# Cytoplasmic proteome of unexposed human BEAS-2B bronchial epithelial cells (1 to 273 of 3827)

BEAS-2B is an immortalized human bronchial epithelial cell line often used to model how the airway lining responds to inhaled pollutants. These cells were grown on collagen in bronchial epithelial growth medium for 24 hours without particles. A commercial detergent kit then split them into a cytoplasmic and a nuclear extract, and this page covers the cytoplasmic extract.

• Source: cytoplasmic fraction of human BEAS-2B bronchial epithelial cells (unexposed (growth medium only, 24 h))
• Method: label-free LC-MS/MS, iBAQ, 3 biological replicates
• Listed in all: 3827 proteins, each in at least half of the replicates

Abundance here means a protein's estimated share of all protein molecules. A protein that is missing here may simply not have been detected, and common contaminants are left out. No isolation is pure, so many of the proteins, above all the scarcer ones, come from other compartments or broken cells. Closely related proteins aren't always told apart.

1. ACTG1: 34000 ppm, usual location: cytoplasm and cytoskeleton
2. TUBA1C: 19000 ppm, usual location: cytoplasm and cytoskeleton
3. TUBB4B: 15000 ppm, usual location: cytoplasm and cytoskeleton
4. ENO1: 15000 ppm, usual location: cytoplasm and cell membrane
5. PTMA: 14000 ppm, usual location: nucleus
6. ANXA2/ANXA2P2: 13000 ppm, usual location: secreted and extracellular space
7. GAPDH: 12000 ppm, usual location: cytoplasm and cytosol
8. HSP90AB1: 10000 ppm, usual location: cytoplasm and melanosome
9. PKM: 10000 ppm, usual location: cytoplasm and nucleus
10. YWHAE: 10000 ppm, usual location: nucleus and cytoplasm
11. EEF1A1/EEF1A1P5/EEF1A2: 9500 ppm, usual location: cytoplasm and nucleus
12. HSPA8: 8900 ppm, usual location: cytoplasm and melanosome
13. CFL1: 7700 ppm, usual location: nucleus and cytoplasm
14. LDHA: 7300 ppm, usual location: cytoplasm
15. YWHAZ: 7300 ppm, usual location: cytoplasm and melanosome
16. LDHB: 7300 ppm, usual location: cytoplasm and mitochondrion
17. HSPA5: 6000 ppm, usual location: endoplasmic reticulum and melanosome
18. VIM: 5900 ppm, usual location: cytoplasm and cytoskeleton
19. ANXA5: 5900 ppm
20. RPS25: 5900 ppm, usual location: cytoplasm
21. RPS14: 5400 ppm, usual location: cytoplasm and nucleus
22. UBA52/RPS27A/UBB/…: 5100 ppm, usual location: cytoplasm and nucleus
23. CALM3/CALM2/CALM1: 5100 ppm, usual location: cytoplasm and cytoskeleton
24. PPIA: 5100 ppm, usual location: cytoplasm and secreted
25. RPL18: 4700 ppm, usual location: cytoplasm and cytosol
26. EIF4A1: 4700 ppm, usual location: cytoplasm and perinuclear region
27. RPL22: 4600 ppm, usual location: cytoplasm
28. TUBB: 4600 ppm, usual location: cytoplasm and cytoskeleton
29. RPS9: 4400 ppm, usual location: cytoplasm and nucleus
30. RPL23A: 4400 ppm, usual location: cytoplasm and nucleus
31. HSP90AA1: 4400 ppm, usual location: nucleus and cytoplasm
32. NME1: 4300 ppm, usual location: cytoplasm and nucleus
33. RPL7A: 4300 ppm, usual location: cytoplasm
34. RPS3: 4200 ppm, usual location: cytoplasm and nucleus
35. RPSA/RPSA2: 4200 ppm, usual location: cell membrane and cytoplasm
36. ANXA1: 4200 ppm, usual location: nucleus and cytoplasm
37. RPS8: 4200 ppm, usual location: cytoplasm and membrane
38. HSP90B1: 4100 ppm, usual location: endoplasmic reticulum and sarcoplasmic reticulum lumen
39. RPS18: 4100 ppm, usual location: cytoplasm
40. ATP5F1B: 4100 ppm, usual location: mitochondrion
41. HSPD1: 4000 ppm, usual location: mitochondrion
42. EEF2: 3900 ppm, usual location: cytoplasm and nucleus
43. ALDOA: 3800 ppm, usual location: cytoplasm and myofibril
44. ARHGDIA: 3800 ppm, usual location: cytoplasm
45. ATP5F1A: 3700 ppm, usual location: mitochondrion and cell membrane
46. RPS6: 3700 ppm, usual location: cytoplasm and nucleus
47. TKT: 3600 ppm
48. TPI1: 3600 ppm, usual location: cytoplasm
49. SET: 3600 ppm, usual location: cytoplasm and cytosol
50. NPM1: 3600 ppm, usual location: nucleus and nucleolus
51. RPL13: 3600 ppm, usual location: cytoplasm
52. YWHAB: 3500 ppm, usual location: cytoplasm and melanosome
53. S100A6: 3500 ppm, usual location: nucleus and cytoplasm
54. PFN1: 3400 ppm, usual location: cytoplasm and cytoskeleton
55. RPL6: 3400 ppm, usual location: cytoplasm and cytosol
56. MYL6: 3300 ppm
57. ARF1/ARF3: 3200 ppm, usual location: Golgi and synapse
58. PDIA6: 3200 ppm, usual location: endoplasmic reticulum and cell membrane
59. P4HB: 3200 ppm, usual location: endoplasmic reticulum and melanosome
60. RPS17: 3100 ppm, usual location: cytoplasm and nucleus
61. RPS13: 3100 ppm, usual location: cytoplasm and nucleus
62. RPL14: 3000 ppm, usual location: cytoplasm
63. GSTP1: 3000 ppm, usual location: cytoplasm and mitochondrion
64. NCL: 3000 ppm, usual location: nucleus and nucleolus
65. RPL35: 2900 ppm, usual location: cytoplasm
66. RPL36: 2900 ppm, usual location: cytoplasm and cytosol
67. TUBB2A/TUBB2B: 2900 ppm, usual location: cytoplasm and cytoskeleton
68. RPLP0/RPLP0P6: 2800 ppm, usual location: nucleus and cytoplasm
69. TXN: 2800 ppm, usual location: nucleus and cytoplasm
70. PDIA3: 2800 ppm, usual location: endoplasmic reticulum and melanosome
71. MYL12A/MYL12B: 2800 ppm
72. PRDX1: 2800 ppm, usual location: cytoplasm and melanosome
73. RAN: 2700 ppm, usual location: nucleus and cytoplasm
74. VDAC1: 2700 ppm, usual location: mitochondrion and cell membrane
75. YWHAQ: 2700 ppm, usual location: cytoplasm
76. RPS7: 2700 ppm, usual location: cytoplasm and cytoskeleton
77. RPS16: 2600 ppm, usual location: cytoplasm and nucleus
78. FASN: 2600 ppm, usual location: cytoplasm and melanosome
79. KRT18: 2500 ppm, usual location: nucleus and cytoplasm
80. RPL4: 2500 ppm, usual location: cytoplasm
81. RAB7A: 2400 ppm, usual location: cytoplasmic vesicle and phagosome membrane
82. PGK1: 2400 ppm, usual location: cytoplasm and cytosol
83. RPL9: 2400 ppm, usual location: cytoplasm
84. FAU: 2300 ppm, usual location: cytoplasm and nucleus
85. RPS15A: 2300 ppm, usual location: cytoplasm and nucleus
86. RPL27: 2300 ppm, usual location: cytoplasm and cytosol
87. RPL11: 2200 ppm, usual location: nucleus and nucleolus
88. G6PD: 2200 ppm, usual location: cytoplasm and cytosol
89. RPL7: 2200 ppm, usual location: cytoplasm
90. RPL19: 2200 ppm, usual location: cytoplasm
91. EIF5A/EIF5AL1: 2200 ppm, usual location: cytoplasm and nucleus
92. PTMS: 2200 ppm
93. AHCY: 2200 ppm, usual location: cytoplasm and melanosome
94. PRDX6: 2200 ppm, usual location: cytoplasm and lysosome
95. EEF1D: 2100 ppm, usual location: nucleus
96. RPL13A/RPL13AP3: 2100 ppm, usual location: cytoplasm
97. MYH9: 2000 ppm, usual location: cytoplasm and cytoskeleton
98. RPS26/RPS26P11: 2000 ppm, usual location: cytoplasm and cytosol
99. PCNA: 2000 ppm, usual location: nucleus
100. CLIC1: 2000 ppm, usual location: nucleus and cytoplasm
101. RPL38: 2000 ppm, usual location: cytoplasm
102. YBX1: 2000 ppm, usual location: cytoplasm and nucleus
103. PGAM1: 1900 ppm
104. HSPA9: 1900 ppm, usual location: mitochondrion and nucleus
105. CALR: 1800 ppm, usual location: endoplasmic reticulum and cytoplasm
106. SUB1: 1800 ppm, usual location: nucleus
107. GPI: 1800 ppm, usual location: cytoplasm and secreted
108. CANX: 1800 ppm, usual location: endoplasmic reticulum and mitochondrion
109. RPS11: 1800 ppm, usual location: cytoplasm and nucleus
110. TPT1: 1800 ppm, usual location: cytoplasm
111. SLC25A6: 1800 ppm, usual location: mitochondrion and membrane
112. RPL24: 1800 ppm, usual location: cytoplasm
113. RACK1: 1700 ppm, usual location: cell membrane and cytoplasm
114. RPS4X: 1700 ppm, usual location: cytoplasm and nucleus
115. HMGB1: 1700 ppm, usual location: nucleus and chromosome
116. RPL5: 1700 ppm, usual location: cytoplasm and nucleus
117. RPS2: 1700 ppm, usual location: cytoplasm and nucleus
118. RPS24: 1700 ppm, usual location: cytoplasm and nucleus
119. RPL27A: 1700 ppm, usual location: cytoplasm
120. EEF1G: 1600 ppm
121. ACTA1/ACTC1/ACTG2/…: 1600 ppm, usual location: cytoplasm and cytoskeleton
122. RPS10/RPS10P5: 1600 ppm, usual location: cytoplasm and nucleus
123. RPL29: 1600 ppm, usual location: cytoplasm
124. PRKCSH: 1600 ppm, usual location: endoplasmic reticulum
125. RPL10A: 1600 ppm, usual location: cytoplasm
126. ANP32A: 1600 ppm, usual location: nucleus and cytoplasm
127. RPL8: 1600 ppm, usual location: cytoplasm
128. RPL15: 1500 ppm, usual location: cytoplasm
129. RPLP2: 1500 ppm
130. GDI2: 1500 ppm, usual location: cytoplasm and membrane
131. RHOA: 1500 ppm, usual location: cell membrane and cytoplasm
132. VCP: 1500 ppm, usual location: cytoplasm and cytosol
133. EEF1B2: 1500 ppm
134. IMPDH2: 1500 ppm, usual location: cytoplasm and nucleus
135. XRCC6: 1500 ppm, usual location: nucleus and chromosome
136. RPL31: 1500 ppm, usual location: cytoplasm
137. PSME2: 1500 ppm
138. NQO1: 1500 ppm, usual location: cytoplasm and cytosol
139. RPL12: 1500 ppm, usual location: cytoplasm
140. RPS19: 1400 ppm, usual location: cytoplasm and nucleus
141. ANXA6: 1400 ppm, usual location: cytoplasm and melanosome
142. PPIB: 1400 ppm, usual location: virion and endoplasmic reticulum
143. IFITM3: 1400 ppm, usual location: cell membrane and late endosome membrane
144. CTSD: 1400 ppm, usual location: lysosome and melanosome
145. MDH1: 1400 ppm, usual location: cytoplasm and cytosol
146. TAGLN2: 1400 ppm
147. RPS27: 1400 ppm, usual location: cytoplasm and nucleus
148. CSE1L: 1400 ppm, usual location: cytoplasm and nucleus
149. RAB6A: 1400 ppm, usual location: Golgi and cytoplasmic vesicle
150. RPL34: 1400 ppm, usual location: cytoplasm and cytosol
151. RPL26L1/RPL26: 1400 ppm
152. CLTC: 1300 ppm, usual location: cytoplasmic vesicle membrane and membrane
153. PGD: 1300 ppm, usual location: cytoplasm
154. MSN: 1300 ppm, usual location: cell membrane and cytoplasm
155. RPS23: 1300 ppm, usual location: cytoplasm and cytosol
156. CCT8: 1300 ppm, usual location: cytoplasm and cytoskeleton
157. H2AZ2/H2AZ1: 1300 ppm, usual location: nucleus and chromosome
158. CCT2: 1300 ppm, usual location: cytoplasm
159. HMGB3: 1300 ppm, usual location: nucleus and chromosome
160. PHB1: 1300 ppm, usual location: mitochondrion and nucleus
161. RPS3A: 1300 ppm, usual location: cytoplasm and nucleus
162. RAB11B/RAB11A: 1300 ppm, usual location: recycling endosome membrane and cytoplasmic vesicle
163. NAP1L1: 1300 ppm, usual location: nucleus and melanosome
164. HSPA1B/HSPA1A: 1300 ppm, usual location: cytoplasm and cytoskeleton
165. RPL21: 1300 ppm, usual location: cytoplasm and cytosol
166. PA2G4: 1300 ppm, usual location: cytoplasm and nucleus
167. CAP1: 1200 ppm, usual location: cell membrane
168. RPS5: 1200 ppm, usual location: cytoplasm and nucleus
169. RPL17: 1200 ppm, usual location: cytoplasm
170. GSTO1: 1200 ppm, usual location: cytoplasm and cytosol
171. PSMA7: 1200 ppm, usual location: cytoplasm and nucleus
172. ACTN4: 1200 ppm, usual location: nucleus and cytoplasm
173. PDIA4: 1200 ppm, usual location: endoplasmic reticulum and melanosome
174. PSMA5: 1200 ppm, usual location: cytoplasm and nucleus
175. PAICS: 1200 ppm
176. PHB2: 1200 ppm, usual location: mitochondrion and cytoplasm
177. TUBB6: 1200 ppm, usual location: cytoplasm and cytoskeleton
178. C1QBP: 1200 ppm, usual location: mitochondrion and nucleus
179. HNRNPK: 1100 ppm, usual location: cytoplasm and nucleus
180. RPL23: 1100 ppm, usual location: cytoplasm
181. SNRPD1: 1100 ppm, usual location: cytoplasm and cytosol
182. SLC25A3: 1100 ppm, usual location: mitochondrion
183. RPL10: 1100 ppm, usual location: cytoplasm
184. ATP1A1: 1100 ppm, usual location: cell membrane and basolateral cell membrane
185. STMN1: 1100 ppm, usual location: cytoplasm and cytoskeleton
186. HSPA6: 1100 ppm
187. KPNB1: 1100 ppm, usual location: cytoplasm and nucleus
188. ST13/ST13P5: 1100 ppm, usual location: cytoplasm
189. SLC3A2: 1100 ppm, usual location: apical cell membrane and cell membrane
190. SFN: 1100 ppm, usual location: cytoplasm and nucleus
191. CCT6A: 1100 ppm, usual location: cytoplasm
192. ATP5F1C: 1100 ppm, usual location: mitochondrion
193. MT-CO2: 1100 ppm, usual location: mitochondrion
194. HSPA4: 1100 ppm, usual location: cytoplasm
195. PSME1: 1100 ppm
196. KPNA2: 1100 ppm, usual location: cytoplasm and nucleus
197. PSMA3: 1100 ppm, usual location: cytoplasm and nucleus
198. RAP1B/RAP1BL: 1000 ppm, usual location: cell membrane and cytoplasm
199. TALDO1: 1000 ppm, usual location: nucleus and cytoplasm
200. RANBP1: 1000 ppm
201. GANAB: 1000 ppm, usual location: endoplasmic reticulum and Golgi
202. NUDC: 1000 ppm, usual location: cytoplasm and cytoskeleton
203. CAPZA1: 1000 ppm, usual location: cytoplasm and cytoskeleton
204. ACLY: 1000 ppm, usual location: cytoplasm and cytosol
205. FLNA: 1000 ppm, usual location: cytoplasm and cell cortex
206. PSMB3: 1000 ppm, usual location: cytoplasm and nucleus
207. CYB5B: 1000 ppm, usual location: mitochondrion
208. SRP14: 980 ppm, usual location: cytoplasm
209. CNN3: 980 ppm
210. MDH2: 980 ppm, usual location: mitochondrion
211. RPS20: 980 ppm, usual location: cytoplasm
212. RAB5C: 960 ppm, usual location: cell membrane and early endosome membrane
213. CAPNS1: 960 ppm, usual location: cytoplasm and cell membrane
214. FKBP5: 960 ppm, usual location: cytoplasm and nucleus
215. CALU: 960 ppm, usual location: endoplasmic reticulum and Golgi
216. RPL3: 960 ppm, usual location: nucleus and nucleolus
217. CCT3: 960 ppm, usual location: cytoplasm
218. PSMB2: 950 ppm, usual location: cytoplasm and nucleus
219. RAB10: 950 ppm, usual location: cytoplasmic vesicle membrane and Golgi
220. PSMA6: 950 ppm, usual location: cytoplasm and nucleus
221. RAB1B: 940 ppm, usual location: cytoplasm and membrane
222. UBA1: 930 ppm, usual location: cytoplasm and mitochondrion
223. RPL39P5/RPL39: 930 ppm
224. RCN1: 930 ppm, usual location: endoplasmic reticulum
225. TCP1: 930 ppm, usual location: cytoplasm and cytosol
226. VDAC2: 920 ppm, usual location: mitochondrion and membrane
227. RPN2: 920 ppm, usual location: endoplasmic reticulum
228. CCT5: 910 ppm, usual location: cytoplasm and cytoskeleton
229. NME2: 910 ppm, usual location: cytoplasm and cell projection
230. TUFM: 910 ppm, usual location: mitochondrion
231. STIP1: 910 ppm, usual location: cytoplasm and nucleus
232. BSG: 910 ppm, usual location: melanosome and cell membrane
233. VAMP3: 900 ppm, usual location: early endosome membrane and recycling endosome membrane
234. PTGES3: 900 ppm, usual location: cytoplasm
235. H2BC13/H2BC14/H2BC15/…: 890 ppm, usual location: nucleus and chromosome
236. IQGAP1: 890 ppm, usual location: cell membrane and nucleus
237. RPN1: 880 ppm, usual location: endoplasmic reticulum and melanosome
238. PLEC: 880 ppm, usual location: cytoplasm and cytoskeleton
239. EIF6: 880 ppm, usual location: cytoplasm and nucleus
240. DSTN: 880 ppm
241. ATP5MF: 870 ppm, usual location: mitochondrion
242. SSB: 870 ppm, usual location: nucleus
243. GNB1: 870 ppm
244. RPL35A: 870 ppm, usual location: cytoplasm
245. CCT4: 870 ppm, usual location: cytoplasm and melanosome
246. XRCC5: 870 ppm, usual location: nucleus and nucleolus
247. LASP1: 860 ppm, usual location: cytoplasm and cell cortex
248. SRSF2: 860 ppm, usual location: nucleus and nucleoplasm
249. NAP1L4: 850 ppm, usual location: nucleus and cytoplasm
250. CDC37: 850 ppm, usual location: cytoplasm
251. ACTN1: 850 ppm, usual location: cytoplasm and cytoskeleton
252. LRRC59: 850 ppm, usual location: microsome membrane and endoplasmic reticulum
253. PCBP2: 840 ppm, usual location: nucleus and cytoplasm
254. PRDX2: 840 ppm, usual location: cytoplasm
255. OLA1: 840 ppm, usual location: cytoplasm and nucleus
256. TPD52L2: 840 ppm
257. DPYSL2: 830 ppm, usual location: cytoplasm and cytosol
258. ATP1B3: 820 ppm, usual location: apical cell membrane and basolateral cell membrane
259. SLC25A5: 820 ppm, usual location: mitochondrion and membrane
260. SLC16A3: 810 ppm, usual location: cell membrane and basolateral cell membrane
261. CAPZB: 810 ppm, usual location: cytoplasm and cytoskeleton
262. TOMM22: 800 ppm, usual location: mitochondrion
263. HMGB2: 800 ppm, usual location: nucleus and chromosome
264. DAD1: 790 ppm, usual location: endoplasmic reticulum
265. LGALS1: 790 ppm, usual location: secreted and extracellular space
266. ACAT2: 790 ppm, usual location: cytoplasm and cytosol
267. RAC1: 790 ppm, usual location: cell membrane and melanosome
268. PSMB4: 790 ppm, usual location: cytoplasm and nucleus
269. PPP2R1A: 780 ppm, usual location: cytoplasm and nucleus
270. YWHAG: 770 ppm, usual location: cytoplasm and cytosol
271. PARK7: 770 ppm, usual location: cell membrane and cytoplasm
272. CCT7: 770 ppm, usual location: cytoplasm
273. PSMB1: 750 ppm, usual location: cytoplasm and nucleus

The most abundant proteins are cytoskeletal actin and tubulins, glycolytic enzymes (ENO1, GAPDH, PKM, LDHA, LDHB), chaperones and ribosomal proteins, as expected for cytosol. Mitochondrial (ATP synthase subunits, HSPD1) and endoplasmic reticulum proteins (BiP, endoplasmin) are also prominent, because this kind of extract carries membrane-bound organelles along with the cytosol.